rhoptry metalloprotease toxolysin TLN1 (TGGT1_269885B) in Toxoplasma gondii

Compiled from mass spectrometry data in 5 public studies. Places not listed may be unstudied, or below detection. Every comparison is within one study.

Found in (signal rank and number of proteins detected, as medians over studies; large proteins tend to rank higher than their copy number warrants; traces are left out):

- tachyzoites | no. 640 of 4400 (3 studies, 430 to 770)
- cultured cells | no. 860 of 2600 (1 study)

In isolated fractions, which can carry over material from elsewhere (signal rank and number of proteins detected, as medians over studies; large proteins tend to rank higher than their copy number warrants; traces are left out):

- tachyzoites, cytoskeleton | no. 89 of 980 (1 study)